## Felis catus TUBB6 Tubulin beta chain

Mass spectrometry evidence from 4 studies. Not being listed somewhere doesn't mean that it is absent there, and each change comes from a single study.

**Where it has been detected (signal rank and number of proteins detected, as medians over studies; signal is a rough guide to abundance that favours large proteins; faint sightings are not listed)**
- oocytes  no. 55 of 3200 (1 study)
- brain  no. 160 of 1300 (1 study)
- adipose tissue  no. 160 of 350 (1 study)
- connective tissue  no. 630 of 1800 (1 study)
- renal medulla  no. 1300 of 2400 (1 study)